# Oryza sativa B1370C05.20 (HECT-type E3 ubiquitin transferase)

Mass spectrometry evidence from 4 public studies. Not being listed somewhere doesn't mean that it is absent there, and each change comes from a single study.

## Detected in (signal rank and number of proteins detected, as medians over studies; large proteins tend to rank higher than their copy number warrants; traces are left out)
seed [no. 1900 of 6000 (1 study)]
cultured cells [no. 1100 of 1900 (1 study)]
leaf [no. 2800 of 7800 (3 studies, 1600 to 4200)]